## Casp8 (Caspase-8) in Rattus norvegicus

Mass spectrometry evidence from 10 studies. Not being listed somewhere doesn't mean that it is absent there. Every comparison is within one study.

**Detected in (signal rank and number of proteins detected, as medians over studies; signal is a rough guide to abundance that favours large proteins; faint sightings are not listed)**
  spleen | rank 890 of 2600 (1 study)
  lung | rank 2100 of 6400 (2 studies, 1300 to 2900)
  prostate | rank 1900 of 3900 (1 study)
  thymus | rank 2200 of 3800 (1 study)
  neurointermediate lobe of pituitary | rank 4200 of 7400 (2 studies, 4100 to 4300)
  NR8383 cells | rank 3900 of 6000 (1 study)
  cultured neuronal cells | rank 4400 of 6300 (1 study)

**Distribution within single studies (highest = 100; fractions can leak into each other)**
  spleen 100, lung 51, heart 37, kidney 13, down to liver 11

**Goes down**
  angiotumoroid (tumor cells plus microvascular fragments) vs microvascular fragment spheroid, in angiotumoroids of primary rat breast tumor cells co-cultured with adipose-derived microvascular fragments in low-attachment culture vs spheroids of rat adipose-derived microvascular fragments grown in low-attachment culture: 2× (n=4)
  bronchopulmonary dysplasia model with vehicle vs sham, in lungs of neonatal rats: quantified only in Sham (n=6)

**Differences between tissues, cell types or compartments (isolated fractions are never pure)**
  kidney vs lung, in Rattus norvegicus: 3.7× lower (n=8, technical repeats)